## UDP-glucuronosyltransferase 1A9 (UGT1A9), Homo sapiens

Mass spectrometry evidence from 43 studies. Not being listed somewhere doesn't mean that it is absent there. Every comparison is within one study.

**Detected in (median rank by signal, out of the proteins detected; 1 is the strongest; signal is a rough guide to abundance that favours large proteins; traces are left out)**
- primary hepatocytes | rank 52 of 5400 (2 studies, 25 to 80)
- kidney cortex | rank 310 of 6200 (1 study)
- kidney | rank 250 of 3200 (6 studies, 140 to 440)
- HepaRG cells | rank 240 of 2200 (1 study)
- bile duct | rank 470 of 4600 (1 study)
- liver | rank 500 of 4800 (17 studies, middle half 200 to 630)
- liver spheroids | rank 320 of 1500 (1 study)
- kidney tubules | rank 770 of 5000 (1 study)
- UMRC-2 cells | rank 760 of 2400 (1 study)
- metastatic pancreatic ductal adenocarcinoma tumor | rank 2000 of 7000 (1 study)
- liver microtissues | rank 910 of 1300 (1 study)
- A549 cells | rank 3000 of 7500 (5 studies, 940 to 4800)
- renal proximal tubular epithelial cells | rank 4300 of 7500 (1 study)
- renal proximal tubular epithelial cells (Homo sapiens with BK polyomavirus) | rank 4300 of 7500 (1 study)
- A549 cells (Homo sapiens with Influenza A virus) | rank 6000 of 8600 (1 study)

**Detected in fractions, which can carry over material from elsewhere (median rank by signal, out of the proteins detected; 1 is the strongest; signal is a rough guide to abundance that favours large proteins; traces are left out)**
- kidney tubulointerstitium, cellular fraction | rank 96 of 2000 (1 study)
- glomerulus, cellular fraction | rank 140 of 2300 (1 study)
- kidney tubulointerstitium, extracellular matrix-enriched fraction | rank 300 of 1500 (1 study)
- liver, RIPA-soluble fraction | rank 510 of 2200 (1 study)

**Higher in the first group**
- human HCC827 lung adenocarcinoma cells; gefitinib-resistant HCC827/GR vs parental HCC827: quantified only in GR resistant (n=3)
- fresh-frozen tumour tissue from patients with liver or bile duct cancers; hepatocellular carcinoma vs intrahepatic cholangiocarcinoma on normal liver: 7.8-fold (n=6)

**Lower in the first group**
- formalin-fixed paraffin-embedded kidney explant tissue from humans; diabetic kidney disease vs non-diseased kidney: 1.5-fold (n=5)
- liver tissue from patients with hepatocellular carcinoma; hepatocellular carcinoma tumor vs adjacent non-tumor tissue: 3.8-fold (n=124)
- liver tissue of hepatocellular carcinoma patients; hepatocellular carcinoma tumor vs matched adjacent non-tumor tissue: 2.9-fold (n=8)
- formalin-fixed paraffin-embedded liver tissue from patients with hepatocellular carcinoma; lymphocyte-rich hepatocellular carcinoma vs adjacent normal tissue: 2.3-fold (n=13)

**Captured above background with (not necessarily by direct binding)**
- anti-HA pull-downs from human A549 cells constitutively expressing HA-tagged proteins; HA-calnexin pull-down vs HA tag alone, mock-infected: 33-fold (n=4)